**Bos taurus PPIG PPIG protein [A8E658]**

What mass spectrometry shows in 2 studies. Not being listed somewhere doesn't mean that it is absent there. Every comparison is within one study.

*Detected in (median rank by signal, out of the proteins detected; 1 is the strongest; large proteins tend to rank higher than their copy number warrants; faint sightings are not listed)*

• myoblasts — rank 1300 of 4800 (1 study)
• granulosa cells — rank 2100 of 4100 (1 study)

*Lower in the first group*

• primary bovine myoblast lines derived from skeletal muscle and expanded in culture | conventional differentiation medium vs undifferentiated myoblasts in myoblast medium | 1.4× (n=2)